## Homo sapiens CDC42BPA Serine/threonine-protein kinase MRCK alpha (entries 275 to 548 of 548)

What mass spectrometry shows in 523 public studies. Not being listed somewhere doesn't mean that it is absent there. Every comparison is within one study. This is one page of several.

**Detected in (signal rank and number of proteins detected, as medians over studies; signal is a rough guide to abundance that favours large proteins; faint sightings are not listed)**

T-REx-293 cells	no. 4300 of 8900 (1 study)
SD-1 cells	no. 3400 of 5700 (1 study)
HEK293T cells (Homo sapiens with Severe acute respiratory syndrome coronavirus 2)	no. 3300 of 5200 (1 study)
soleus muscle	no. 3500 of 5800 (1 study)
iPSC-derived neuronal cells	no. 4000 of 7600 (1 study)
cerebral organoids	no. 3500 of 5700 (6 studies, 1300 to 4000)
LPS141 cells	no. 4200 of 8200 (1 study)
colorectal tumor	no. 4600 of 10000 (1 study)
Flp-In 293 cells	no. 4100 of 7700 (1 study)
OVCAR-3 cells	no. 4300 of 8700 (2 studies, 4000 to 4600)
HAP1 cells	no. 4200 of 8100 (4 studies, 2700 to 5100)
HUVEC-CS cells	no. 3600 of 5900 (1 study)
substantia nigra	no. 3400 of 5200 (1 study)
brain endothelial cells	no. 4400 of 8500 (1 study)
pleura	no. 3500 of 5500 (1 study)
LNCaP AI cells	no. 3900 of 6700 (1 study)
myocardium	no. 3700 of 6000 (1 study)
induced pluripotent stem cells	no. 4200 of 7800 (5 studies, 3200 to 5300)
SW620 cells	no. 3900 of 6800 (3 studies, 3800 to 4000)
SK-BR-3 cells	no. 3600 of 5600 (1 study)
H460 cells	no. 3900 of 6500 (1 study)
iPSC-derived myoblasts	no. 3600 of 5700 (1 study)
DAOY cells	no. 4000 of 7000 (1 study)
BT-474 cells	no. 3600 of 5600 (3 studies, 3000 to 3800)
intestinal organoid monolayers (Homo sapiens with microbial community)	no. 3900 of 6300 (1 study)
iPSC-derived neurons	no. 4400 of 8100 (3 studies, 4100 to 5000)
KURAMOCHI cells	no. 3500 of 5100 (1 study)
SK-N-BE(2) cells	no. 4000 of 6600 (2 studies, 3900 to 4100)
adrenal gland	no. 4100 of 6900 (2 studies)
HaCaT cells (Homo sapiens with Human alphaherpesvirus 1)	no. 3800 of 5800 (1 study)
DKFZ-BT40 cells	no. 3700 of 5600 (1 study)
mammary xenograft tumor (Homo sapiens with Mus musculus)	no. 4500 of 8100 (1 study)
Caco-2 cells (Homo sapiens with Severe acute respiratory syndrome coronavirus 2)	no. 4000 of 6300 (2 studies, 3000 to 4900)
DU145 cells	no. 3900 of 6000 (1 study)
metastatic pancreatic ductal adenocarcinoma tumor	no. 4200 of 7000 (1 study)
pancreatic islets	no. 4200 of 6900 (1 study)
left ventricle	no. 4100 of 6700 (2 studies, 3800 to 4500)
HCT-15 cells	no. 3900 of 5900 (2 studies, 3600 to 4100)
T-ALL cells	no. 4400 of 7500 (1 study)
U-937 cells	no. 3900 of 5800 (1 study)
SNU-423 cells	no. 4200 of 6600 (1 study)
DKFZ-BT66 cells	no. 3900 of 5700 (1 study)
LS174T cells	no. 4000 of 6000 (1 study)
glioma stem cells	no. 4800 of 8500 (2 studies, 2700 to 6800)
KM12C cells	no. 4300 of 6800 (1 study)
kidney cortex	no. 4100 of 6200 (1 study)
proximal tubular epithelial cells	no. 4200 of 6400 (1 study)
COR-L24 cells	no. 4800 of 8500 (1 study)
SK-MEL-2 cells	no. 4700 of 8000 (1 study)
MFM223 and MDA-MB-231 cells	no. 4400 of 6900 (1 study)
QBI-293 cells	no. 4400 of 7000 (1 study)
KM12SM cells	no. 4400 of 6700 (1 study)
iPSC-derived dopaminergic neurons	no. 5000 of 8800 (1 study)
Hep3B2.1-7 cells	no. 4300 of 6600 (1 study)
THP-1 macrophages (Homo sapiens with Vaccinia virus)	no. 4600 of 7200 (1 study)
Calu-3 cells	no. 4700 of 7400 (2 studies, 4200 to 5100)
medulloblastoma	no. 4800 of 7700 (2 studies, 4000 to 5500)
AML cells	no. 4400 of 6600 (1 study)
BLM cells	no. 4800 of 7700 (1 study)
Calu-3 cells (Homo sapiens with Severe acute respiratory syndrome coronavirus 2)	no. 4700 of 7400 (3 studies, 4200 to 4800)
SU.86.86 cells	no. 4900 of 7900 (1 study)
AsPC-1 cells	no. 4500 of 6700 (1 study)
N/TERT-1 keratinocytes	no. 4600 of 6900 (1 study)
THP-1 macrophages	no. 4700 of 7100 (1 study)
NCI-H1975 cells	no. 4900 of 7900 (1 study)
IMR-90 cells	no. 4800 of 7500 (1 study)
patient-derived tumoroids	no. 4600 of 6600 (1 study)
BE(2)-C cells	no. 4900 of 7400 (1 study)
head and neck squamous cell carcinoma tumor	no. 5500 of 9200 (1 study)
prostate cancer organoids	no. 4900 of 7100 (1 study)
OV81.2 cells	no. 4900 of 7200 (1 study)
PANC-1 cells	no. 5400 of 8400 (3 studies, 4100 to 5900)
Merkel cell carcinoma xenograft tumor (Homo sapiens with Mus musculus)	no. 6200 of 11000 (1 study)
mobilized peripheral blood CD34+ cells	no. 5600 of 8300 (1 study)
medulloblastoma tumor	no. 5600 of 8300 (1 study)
LP-1 cells	no. 5600 of 8100 (1 study)

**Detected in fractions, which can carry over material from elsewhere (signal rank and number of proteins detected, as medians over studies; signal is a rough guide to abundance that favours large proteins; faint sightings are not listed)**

brain white matter, myelin	no. 230 of 4600 (1 study)
fibroblasts, organelles (Homo sapiens with Murine respirovirus)	no. 440 of 6700 (1 study)
fibroblasts, organelles	no. 470 of 6700 (1 study)
K562 cells, lysosomes	no. 530 of 3700 (1 study)
fibroblasts, nucleus	no. 710 of 6600 (1 study)
fibroblasts, nucleus (Homo sapiens with Murine respirovirus)	no. 730 of 6600 (1 study)
K562 cells, lysosomal insoluble fraction	no. 540 of 3600 (1 study)
PC-3 cells, membranes	no. 680 of 4600 (1 study)
angular gyrus, sarkosyl-insoluble fraction	no. 920 of 7500 (1 study)
MCF-12F cells, mitochondria	no. 610 of 2100 (1 study)
fibroblasts, cytosol	no. 1100 of 6100 (1 study)
fibroblasts, cytosol (Homo sapiens with Murine respirovirus)	no. 1100 of 5900 (1 study)
ASC52telo cells, extracellular vesicles	no. 850 of 3700 (1 study)
LAPC-4 cells, extracellular vesicles	no. 1100 of 5600 (1 study)
HEK293T cells, microsomes	no. 1200 of 6400 (1 study)
glioblastoma cells, mitochondria-associated membranes	no. 1300 of 7500 (1 study)
engineered vascular tissue, ECM-enriched extract (guanidine)	no. 1500 of 7800 (1 study)
iPSC-derived cardiac fibroblast matrix, decellularized extracellular matrix	no. 1500 of 5700 (1 study)
cerebral cortex, microvessels	no. 1600 of 6100 (1 study)
metastatic melanoma tissue, extracellular vesicles	no. 1700 of 6000 (1 study)
A549 cells, early endosomes (Homo sapiens with Influenza A virus)	no. 2000 of 7400 (1 study)

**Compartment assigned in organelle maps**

nucleus (UniProt gives cytoplasm and cell projection)	CFBE41o- cells
cytoplasm	MRC-5 cells
plasma membrane (UniProt gives cytoplasm and cell projection)	HFFF2 cells
actin cytoskeleton	HEK293 cells

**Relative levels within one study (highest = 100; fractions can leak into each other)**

thyroid cancer cells 100, biliary tract cancer cell lines 95, central nervous system cancer cell lines 94, kidney cancer cell lines 78, down to haematopoietic and lymphoid cancer cell lines 27
MDA-MB-157 cells 100, T47D cells 71, HCC38 cells 60, SUM149PT cells 59, down to MCF7 cells 32
MDA-MB-231 cells 100, MDA-MB-453 cells 90, HCC1599 cells 86, BT-549 cells 69, down to HCC2157 cells 49
hepatic stellate cells 100, liver sinusoidal endothelial cells 74
foreskin fibroblasts 100, induced pluripotent stem cells 44, embryoid bodies 41
foreskin fibroblasts 100, embryoid bodies 53, embryonic stem cells 53
foreskin fibroblasts 100, embryoid bodies 58, embryonic stem cells 55
KG-1 cells 100, SET-2 cells 89, UT-7 cells 73, OCI-AML3 cells 59, down to ME-1 cells 8
A375 cells 100, RPMI-7951 cells 86, SH-4 cells 77, SK-MEL-3 cells 56, down to SK-MEL-1 cells 42
COG-LL-402h cells 100, CCRF-SB cells 85, CCRF-CEM cells 80, NALM-16 cells 80, down to HAL-01 cells 10
TT cells 100, COR-L24 cells 24, SU.86.86 cells 17, KYSE-270 cells 8
iPSC-derived endothelial cells 100, HUVEC 79, induced pluripotent stem cells 19
fractions of trophectoderm stem cells: extracellular vesicles 100, nanovesicles 46, whole 9
SK-N-AS cells 100, HEK293T cells 35, CAL-33 cells 18, Jurkat cells 16
K562 cells 100, LPS141 cells 69, SK-MEL-2 cells 50, BLM cells 43, down to SK-MEL-147 cells 25
MIA PaCa-2 cells 100, Panc 10.05 cells 76, HPAC cells 58, SW1990 cells 40, down to AsPC-1 cells 23
fractions of HEK293T cells: microsomes 100, whole 52, REEP5-positive ER membrane vesicles 45

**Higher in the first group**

RTCB knockout vs non-targeting control, both pre-treated with interferon alpha, in human A549 lung adenocarcinoma cells pre-treated with interferon alpha: quantified only in RTCB KO (n=4)
SARS-CoV-2 infection (24 h) vs mock, in human Calu-3 cells: 1.4× (n=3)
cortical organoids (IDMA medium) vs undifferentiated iPSCs, in 10-week cortical organoids differentiated from human induced pluripotent stem cells vs human induced pluripotent stem cells (UCLiOO017-A-1 line): 1.8× (n=3)
cortical organoids (BrainPhys medium) vs undifferentiated iPSCs, in 10-week cortical organoids differentiated from human induced pluripotent stem cells vs human induced pluripotent stem cells (UCLiOO017-A-1 line): 1.7× (n=3)
10 uM niclosamide vs DMSO, in human foreskin fibroblasts (HFF): quantified only in Niclosamide 10 (n=3, technical repeats)
gefitinib-resistant HCC827/GR vs parental HCC827, in human HCC827 lung adenocarcinoma cells: 1.6× (n=3)
HA-tagged Orf9b expression vs mock, in TOM70 knockdown cells, in human HEK293 cells grown on galactose medium: quantified only in KD Orf9b (n=4)
TSPAN2 overexpression vs CD63 overexpression, in extracellular vesicles from human HEK-293T cells: 2.3× (n=3)
10 µM DUBTAC A1 (48 h) vs DMSO, in human Huh7 cells: 1.5× (n=3)
serum starvation (0.01% FBS, 1 day) vs complete medium, in proliferative early-passage human IMR90 lung fibroblasts: 1.8× (n=3)
Ngn2-induced neurons (18 days) vs hiPSCs, in human hiPSC-derived Ngn2-induced neurons vs human hiPSCs: 12× (n=2)
day 10 vs day 0 of neuronal differentiation, in H9 human embryonic stem cells differentiating into induced neurons by NGN2 induction: 1.4× (n=2)
day 12 vs day 0 of neuronal differentiation, in H9 human embryonic stem cells differentiating into induced neurons by NGN2 induction: 1.5× (n=2)
day 7 of neuronal induction vs undifferentiated iPSCs, in human iPSC-derived cells carrying doxycycline-inducible NGN2, cultured feeder-free: 3.3× (n=3)
day 14 of neuronal induction vs undifferentiated iPSCs, in human iPSC-derived cells carrying doxycycline-inducible NGN2, cultured feeder-free: 3.3× (n=3)
iPSC-derived endothelial cells (day 21) vs undifferentiated iPSCs, in human iPSC-derived endothelial cells vs human induced pluripotent stem cells: 5.3× (n=3)
day 3 of neuronal differentiation vs undifferentiated iPSCs, in human KOLF2.1J iPSCs differentiated into neurons in culture: 2× (n=5)
day 7 of neuronal differentiation vs undifferentiated iPSCs, in human KOLF2.1J iPSCs differentiated into neurons in culture: 3.5× (n=5)
day 10 of neuronal differentiation vs undifferentiated iPSCs, in human KOLF2.1J iPSCs differentiated into neurons in culture: 3.9× (n=5)
day 14 of neuronal differentiation vs undifferentiated iPSCs, in human KOLF2.1J iPSCs differentiated into neurons in culture: 3.8× (n=5); this study has 2 more such comparisons
day 5 vs day 3 of doxycycline-induced NGN3 differentiation, in human NGN3-inducible iPSC-derived neurons (NGN3m line) differentiated in culture: 1.9× (n=3)
day 17 of differentiation vs day 0 iPSCs, in human Ff-I01 iPSCs differentiated into hepatocyte-like cells in 2D culture: 1.9× (n=2)
day 21 of differentiation vs day 0 iPSCs, in human Ff-I01 iPSCs differentiated into hepatocyte-like cells in 2D culture: 1.6× (n=3)
apical-out suspension culture vs Matrigel culture, both in differentiation medium for 6 days, in human jejunal enteroids derived from adult stem cells: 9.7× (n=4)
pitavastatin (24 h) vs DMSO, in BRAF-inhibitor resistant cells, in human K029A melanoma cells: 1.4× (n=3)
10-fold excess cysteine vs complete medium (24 h), in human K562 cells: 1.8× (n=4)
MALAT1 knockdown vs negative control, in human LM3 hepatocellular carcinoma cells: quantified only in MALAT1 knockdown (n=3)
TGF-β1 (10 days) vs untreated, in human MCF10A cells: 1.4× (n=2)
palbociclib (7 days) vs DMSO, in serum-containing medium, in human MDA-MB-231 breast cancer cells: 2.1× (n=2)
palbociclib (7 days) vs DMSO, serum-free medium for the last 24 h, in human MDA-MB-231 breast cancer cells: 1.9× (n=3)
PC3 prostate cancer cells vs benign RWPE-1 cells, both in MEM, in human PC3 prostate cancer cells vs human RWPE-1 benign prostate epithelial cells: 2.1× (n=3)
10 µM TBBPA vs DMSO (8 days), in in vitro differentiated human SGBS adipocytes: 1.5× (n=4)
FT671 vs DMSO, undifferentiated, in human SH-SY5Y neuroblastoma cells: 1.7× (n=3)
VZV infection (22 h) vs uninfected, in human SK-N-BE2 neuroblastoma cells: 1.5× (n=4)
aging vs control, in human WI-38 fibroblast cells: 1.4×

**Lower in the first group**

gemcitabine (20 nM, 24 h) vs untreated, in human A375 melanoma cells: 1.5× (n=3)
CR-1-31-B (10 nM, 36 h) vs DMSO, in human A375 melanoma cells: 1.9× (n=4)
CR-1-31-B (10 nM, 36 h) vs DMSO, in BRAF-inhibitor-resistant human A375R melanoma cells selected with PLX4032: 1.7× (n=4)
alpha variant SARS-CoV-2 (7 days) vs not infected, in human Calu-3 lung adenocarcinoma cells: 1.4× (n=3)
STM METTL3 inhibitor vs DMSO, in secreted proteins in conditioned medium of cultured human cells: 2.1× (n=4)
BRG1 knockout after 8 months vs early time point, in human HCT116 colorectal cancer cells: 1.6× (n=2)
formalin fixation vs fresh-frozen, 120 min heat incubation, in human HEK293 cells: 3.1× (n=4)
day 11 vs day 7 of culture, in human hematopoietic stem cells cultured ex vivo: 1.6× (n=4)
HCMV infection (48 h) vs mock, in wild-type cells, in human HFF-1 foreskin fibroblasts: 1.8× (n=4)
HCMV infection (72 h) vs mock, in wild-type cells, in human HFF-1 foreskin fibroblasts: 2.1× (n=4)
HCMV infection (72 h) vs mock, in ZAP knockout cells, in human HFF-1 foreskin fibroblasts: 1.5× (n=4)
DMAG-17 (3 days) vs untreated, in proliferative early-passage human IMR90 lung fibroblasts: 1.8× (n=3)
day 1 vs day 0 of neuronal differentiation, in H9 human embryonic stem cells differentiating into induced neurons by NGN2 induction: 1.4× (n=2)
iPSC 201B7 vs parental dermal fibroblasts, in human induced pluripotent stem cells 201B7 vs human dermal fibroblasts HDF1388 in culture: 2× (n=3)
day 7 of differentiation vs day 0 iPSCs, in human Ff-I01 iPSCs differentiated into hepatocyte-like cells in 2D culture: 1.9× (n=3)
day 9 of differentiation vs day 0 iPSCs, in human Ff-I01 iPSCs differentiated into hepatocyte-like cells in 2D culture: 1.6× (n=3)
chronic BRAF-inhibitor resistant vs parental, both DMSO-treated, in human K029A melanoma cells: 1.6× (n=3)
ATP6V1E1 knockdown vs non-targeting control, in lysosomes isolated by Lyso-IP from human K562 CRISPRi cells (total lysosomal extract): 1.8× (n=3)
hepatocellular carcinoma tumor vs adjacent non-tumor tissue, in liver tissue from patients with hepatocellular carcinoma: 1.7× (n=124)
formalin-fixed paraffin-embedded vs fresh frozen preservation, in WHO grade I meningioma tumour tissue from patients: 1.6× (n=8)
IGF1 supplementation vs none, day 3 of differentiation, in primary human myotubes differentiated in culture from skeletal muscle myoblasts in serum-free medium: 2.8× (n=4)
IGF1 supplementation vs none, day 7 of differentiation, in primary human myotubes differentiated in culture from skeletal muscle myoblasts in serum-free medium: 2.2× (n=4)
rosiglitazone vs DMSO (8 days), in in vitro differentiated human SGBS adipocytes: 1.6× (n=3)

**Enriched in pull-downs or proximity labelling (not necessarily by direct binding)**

FLAG-SPSB1 pull-down vs empty vector pull-down, in anti-FLAG pull-downs from human 293FT cells: quantified only in SPSB1 bait (n=4)
wild-type KRAS PhastID pull-down vs no-bait control, in PhastID proximity-labeling streptavidin pull-downs from human A549 cells: 45× (n=3)
KRAS G12C PhastID pull-down vs no-bait control, in PhastID proximity-labeling streptavidin pull-downs from human A549 cells: 41× (n=3)
KRAS G12D PhastID pull-down vs no-bait control, in PhastID proximity-labeling streptavidin pull-downs from human A549 cells: 32× (n=3)
CD9-TurboID vs cytosolic TurboID, 60 min biotin, in streptavidin pull-downs of biotinylated proteins from CD9-knockout human A549 lung epithelial cells: quantified only in CD9 uninfected 60 min (n=3)
CD9-TurboID vs cytosolic TurboID, 240 min biotin, in streptavidin pull-downs of biotinylated proteins from CD9-knockout human A549 lung epithelial cells: quantified only in CD9 uninfected 240 min (n=3)
EZH2 pull-down vs IgG control, in anti-EZH2 pull-downs from human DIPG007 diffuse midline glioma cells vs anti-IgG control pull-downs from human DIPG007 diffuse midline glioma cells: 14× (n=3)
wild-type FUBI-eS30-StHA pull-down vs HASt-GFP pull-down, in StrepTactin pull-downs from human HEK293 Flp-In T-REx cells: quantified only in FUBI-eS30 WT (n=3)
G73,74A FUBI-eS30-StHA pull-down vs HASt-GFP pull-down, in StrepTactin pull-downs from human HEK293 Flp-In T-REx cells: quantified only in G73,74A mutant (n=3)
G74V FUBI-eS30-StHA pull-down vs HASt-GFP pull-down, in StrepTactin pull-downs from human HEK293 Flp-In T-REx cells: quantified only in G74V mutant (n=3)
EPHB6-BirA*-FLAG pull-down vs YFP-BirA*-FLAG control, in streptavidin pull-downs from human Flp-In T-REx HEK293 cells expressing BirA* fusion proteins, treated with tetracycline and biotin: quantified only in EPHB6 bait (n=3)
TurboID-CFTR WT pull-down vs non-transfected cells, in streptavidin pull-downs of biotinylated proteins from human HEK293 cells: quantified only in TurboID-CFTR WT (n=4)
LYN-miniTurbo pull-down vs GFP-miniTurbo, both DMSO, in streptavidin pull-downs of miniTurbo proximity labelling in human Flp-In T-REx 293 cells: 4.9× (n=3)
APEX2-SEC13 vs APEX2 alone, in TECPR2 mutant cells, in human 293T cells expressing APEX2 alone or APEX2-tagged ER exit site components: quantified only in MUT SEC13 (n=4)
miniTurbo-CSNK1G1 (30 min biotin) vs miniTurbo-V5 alone (60 min biotin), in streptavidin pull-downs from human HEK293T cells: quantified only in CK1γ1 bait (n=3)
miniTurbo-CSNK1G2 (30 min biotin) vs miniTurbo-V5 alone (60 min biotin), in streptavidin pull-downs from human HEK293T cells: quantified only in CK1γ2 bait (n=3)
miniTurbo-CSNK1G3 (30 min biotin) vs miniTurbo-V5 alone (60 min biotin), in streptavidin pull-downs from human HEK293T cells: quantified only in CK1γ3 bait (n=3)
BioID2-LRRK2 pull-down vs BioID2 tag alone, in BioID2 streptavidin pull-downs from human HEK293T cells: 4.3× (n=9)
AS25 monobody pull-down vs HA4 Y87A control monobody pull-down, in streptavidin pull-downs with biotinylated monobodies from human K562 cell lysate: quantified only in AS25 (n=3)

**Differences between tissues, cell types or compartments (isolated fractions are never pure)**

late vs early endosomes, infected without amphotericin B, in Homo sapiens A549 cells: 1.6× lower (n=3)
heavy EVs vs small EVs, in conditioned medium of human DiFi colorectal cancer cells grown in a 3D hollow-fiber bioreactor: quantified only in Small EVs (n=4)
non-vesicular fraction vs small EVs, in conditioned medium of human DiFi colorectal cancer cells grown in a 3D hollow-fiber bioreactor: quantified only in Small EVs (n=4)
fibroblasts vs iPSCs, in Homo sapiens: 2.3× higher (n=3)
foreskin fibroblasts vs H9 embryonic stem cells, in Homo sapiens: 1.9× higher (n=3)
foreskin fibroblasts vs HS980 embryonic stem cells, in Homo sapiens: 1.8× higher (n=3)
immortalized HCMEC/D3 cells vs primary HBMVEC, in Homo sapiens: 1.8× lower (n=3)
nuclear fraction vs cytoplasmic fraction, in Homo sapiens HEK293F cells: 3× higher (n=4)
microsomes vs cell lysate, in human HEK293T cells expressing cleavable epitope-tagged REEP5: 1.6× higher (n=3)
microsomes vs cell lysate, in human HEK293T cells expressing cleavable epitope-tagged SEC61b: 1.4× higher (n=3)
HT-29 cells vs iPSCs, in Homo sapiens: 1.7× higher (n=3)
HUVECs vs iPSCs, in Homo sapiens: 4.1× higher (n=3)
100,000 g pellet vs 10,000 g pellet, in extracellular vesicles from conditioned medium of human Jurkat cells: 3.1× higher (n=3)
RKO cells vs iPSCs, in Homo sapiens: 1.6× higher (n=3)
small extracellular vesicles vs cell lysate, in human SW620 colorectal cancer cells: quantified only in SW620 sEV (n=3)
extracellular vesicles vs whole cell lysate, in Homo sapiens trophectoderm stem cells: 11× higher (n=6)

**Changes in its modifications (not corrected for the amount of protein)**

S1545 phosphorylation (Q5VT25): 10% serum (10 min) vs untreated, in human DLD-1 cells: 1.8× higher (n=4)
S1545 phosphorylation (Q5VT25): calcium ionophore-derived EVs (30 min) vs PBS, in human HMEC-1 microvascular endothelial cells: 2.9× lower (n=3)
S1545 phosphorylation (Q5VT25): 10% serum (10 min) vs untreated, in human ML-1 cells: 1.7× higher (n=4)
S1545 phosphorylation (Q5VT25): vvDD-IL2 vaccinia virus infection vs mock, in human PANC-1 pancreatic carcinoma cells: 1.4× higher (n=4)
S1545 phosphorylation (Q5VT25): DYRK1A(WT)-SFB overexpression vs parental, in human RPE-1 retinal pigment epithelial cells: 1.5× higher (n=4)
S1545 phosphorylation (Q5VT25): kinase-dead DYRK1A(K188R)-SFB vs wild-type DYRK1A-SFB overexpression, in human RPE-1 retinal pigment epithelial cells: 1.6× lower (n=4)
S1545 phosphorylation (Q5VT25): 2 µM rosiglitazone vs solvent control, in differentiated human SGBS adipocytes at day 12: 1.8× lower (n=4)
S1545 phosphorylation (Q5VT25): LB-100 (4 µM, 12 h) vs untreated, in human SW-480 colorectal adenocarcinoma cells: 2.8× higher (n=4)
S1611 phosphorylation (Q5VT25): 10% serum (10 min) vs untreated, in human BT-474 cells: 1.7× lower (n=4)
S1611 phosphorylation (Q5VT25): vvDD-IL2 vaccinia virus infection vs mock, in human PANC-1 pancreatic carcinoma cells: 1.4× higher (n=4)
S1613 phosphorylation (Q5VT25): 10% serum (10 min) vs untreated, in human MIA PaCa-2 cells: 32× higher (n=4)
S1613 phosphorylation (Q5VT25): vvDD-IL2 vaccinia virus infection vs mock, in human PANC-1 pancreatic carcinoma cells: 1.7× higher (n=4)
S1629 phosphorylation (Q5VT25): SARS-CoV-2 infection (24 h) vs mock, in human A549-ACE2 cells: 2.6× higher (n=3)
S1629 phosphorylation (Q5VT25): 10% serum (10 min) vs untreated, in human cardiac myocytes (HCM) in culture: 1.6× higher (n=4)
S1629 phosphorylation (Q5VT25): 10% serum (10 min) vs untreated, in human DLD-1 cells: 2.3× higher (n=4)
S1629 phosphorylation (Q5VT25): 10% serum (10 min) vs untreated, in human HaCaT cells: 3.7× higher (n=4)
S1629 phosphorylation (Q5VT25): 10% serum (10 min) vs untreated, in human MIA PaCa-2 cells: 2.2× higher (n=4)
S1629 phosphorylation (Q5VT25): 10% serum (10 min) vs untreated, in human ML-1 cells: 2.5× higher (n=4)
S1629 phosphorylation (Q5VT25): DYRK1B-SFB overexpression (doxycycline, 36 h) vs DYRK1B control line, in human RPE1 epithelial cells: 1.5× higher (n=2)
S1635 phosphorylation (Q5VT25): 10% serum (10 min) vs untreated, in human cardiac myocytes (HCM) in culture: 1.6× lower (n=4)
S1635 phosphorylation (Q5VT25): 10% serum (10 min) vs untreated, in human ML-1 cells: 2.2× lower (n=4)
S1651 phosphorylation (Q5VT25): VEGFA (5 min) vs untreated, in human coronary artery endothelial cells in culture: 6× higher (n=4)
S1651 phosphorylation (Q5VT25): VEGFA (15 min) vs untreated, in human coronary artery endothelial cells in culture: 6.1× higher (n=4)
S1651 phosphorylation (Q5VT25): 10% serum (10 min) vs untreated, in human DLD-1 cells: 1.7× higher (n=4)
S1651 phosphorylation (Q5VT25): 10% serum (10 min) vs untreated, in human HaCaT cells: 1.8× higher (n=4)
S1651 phosphorylation (Q5VT25): Salmonella infection (30 min) vs uninfected, in human HCT116 cells: 2.3× higher (n=3)
S1651 phosphorylation (Q5VT25): monkeypox virus infection (24 h) vs mock, in human foreskin fibroblast HFF-1 cells: 1.5× lower (n=5)
S1651 phosphorylation (Q5VT25): vvDD-IL2 vaccinia virus infection vs mock, in human PANC-1 pancreatic carcinoma cells: 1.6× higher (n=4)
S1651 phosphorylation (Q5VT25): okadaic acid vs untreated, in human retinal pigment epithelial cells: 1.6× lower (n=3)
S1654 phosphorylation (Q5VT25): 10% serum (10 min) vs untreated, in human cardiac myocytes (HCM) in culture: 1.9× lower (n=4)
S1654 phosphorylation (Q5VT25): monkeypox virus infection (24 h) vs mock, in human foreskin fibroblast HFF-1 cells: 1.5× lower (n=5)
S1654 phosphorylation (Q5VT25): 10% serum (10 min) vs untreated, in human MIA PaCa-2 cells: 31× higher (n=4)
S1654 phosphorylation (Q5VT25): cisplatin for 24 h vs untreated, V5-CT45 cells, in human OVCAR5 ovarian cancer cells: 1.7× higher (n=4)
S1654 phosphorylation (Q5VT25): vvDD-IL2 vaccinia virus infection vs mock, in human PANC-1 pancreatic carcinoma cells: 1.6× higher (n=4)
S1654 phosphorylation (Q5VT25): DYRK1A(WT)-SFB overexpression vs parental, in human RPE-1 retinal pigment epithelial cells: 1.4× higher (n=4)
S1654 phosphorylation (Q5VT25): kinase-dead DYRK1A(K188R)-SFB vs wild-type DYRK1A-SFB overexpression, in human RPE-1 retinal pigment epithelial cells: 1.4× lower (n=4)
S1654 phosphorylation (Q5VT25): 2 µM rosiglitazone vs solvent control, in differentiated human SGBS adipocytes at day 12: 2.7× higher (n=4)
S1654 phosphorylation (Q5VT25): 8 days vs 0 min of differentiation, in human pluripotent stem cells differentiating into cerebral organoids: 1.5× higher (n=4)
S1710 phosphorylation (Q5VT25): 10% serum (10 min) vs untreated, in human cardiac myocytes (HCM) in culture: 3.9× lower (n=4)
S1719 phosphorylation (Q5VT25): 10% serum (10 min) vs untreated, in human MIA PaCa-2 cells: 1.7× higher (n=4)
S1719 phosphorylation (Q5VT25): USP7 inhibitor (4 h) vs untreated, in human retinal pigment epithelial cells: 2× lower (n=2)
S1719 phosphorylation (Q5VT25): okadaic acid vs untreated, in human retinal pigment epithelial cells: 1.5× lower (n=3)
S1721 phosphorylation (Q5VT25): Salmonella infection (2 h) vs uninfected, in human HCT116 cells: 1.5× higher (n=3)
S1721 phosphorylation (Q5VT25): Salmonella infection for 2 h vs 30 min, in human HCT116 cells: 1.8× higher (n=3)
S1721 phosphorylation (Q5VT25): okadaic acid vs untreated, in human retinal pigment epithelial cells: 2.3× lower (n=3)
S1721 phosphorylation (Q5VT25): DYRK1A(WT)-SFB overexpression vs parental, in human RPE-1 retinal pigment epithelial cells: 1.5× higher (n=4)
S1721 phosphorylation (Q5VT25): kinase-dead DYRK1A(K188R)-SFB vs wild-type DYRK1A-SFB overexpression, in human RPE-1 retinal pigment epithelial cells: 1.6× lower (n=4)
S1721 phosphorylation (Q5VT25): differentiated adipocytes (solvent) vs preadipocytes, in differentiated human SGBS adipocytes at day 12 vs human SGBS preadipocytes: 1.6× lower (n=4)
S1721 phosphorylation (Q5VT25): SCF (30 min) vs untreated, in human skin-derived mast cells cultured from skin: 2.3× lower (n=3)
S1721 phosphorylation (Q5VT25): SCF (30 min) vs untreated, in human skin-derived mast cells cultured from foreskin tissue: 2.3× lower (n=3)
S1724 phosphorylation (Q5VT25): 10% serum (10 min) vs untreated, in human DLD-1 cells: 21× higher (n=4)
S1724 phosphorylation (Q5VT25): Salmonella infection for 2 h vs 30 min, in human HCT116 cells: 1.5× higher (n=3)
S674 phosphorylation (Q5VT25): 10% serum (10 min) vs untreated, in human cardiac myocytes (HCM) in culture: 140× higher (n=4)
S674 phosphorylation (Q5VT25): 10% serum (10 min) vs untreated, in human DLD-1 cells: 14× higher (n=4)
S750 phosphorylation (Q5VT25): 10% serum (10 min) vs untreated, in human DLD-1 cells: 1.6× higher (n=4)
T1606 phosphorylation (Q5VT25): DYRK1B-SFB overexpression (doxycycline, 36 h) vs DYRK1B control line, in human RPE1 epithelial cells: 1.8× lower (n=2)
T992 phosphorylation (Q5VT25): DYRK1A(WT)-SFB overexpression vs parental, in human RPE-1 retinal pigment epithelial cells: 1.8× higher (n=4)
T992 phosphorylation (Q5VT25): kinase-dead DYRK1A(K188R)-SFB vs wild-type DYRK1A-SFB overexpression, in human RPE-1 retinal pigment epithelial cells: 2× lower (n=4)
T992 phosphorylation (Q5VT25): 2 µM rosiglitazone vs solvent control, in differentiated human SGBS adipocytes at day 12: 2.2× lower (n=4)
T992 phosphorylation (Q5VT25): differentiated adipocytes (solvent) vs preadipocytes, in differentiated human SGBS adipocytes at day 12 vs human SGBS preadipocytes: 2.4× higher (n=4)
T994 phosphorylation (Q5VT25): 10% serum (10 min) vs untreated, in human cardiac myocytes (HCM) in culture: 12× higher (n=4)
Y1544 phosphorylation (Q5VT25): CRP-XL (10 µg/ml, 5 min) vs resting, in washed blood platelets from healthy adult volunteers: 2.9× higher (n=5)
Y474 phosphotyrosine (Q5VT25): pirtobrutinib vs DMSO in wild-type BTK cells, in human TMD8 lymphoma cells expressing BTK: 1.3× higher (n=2)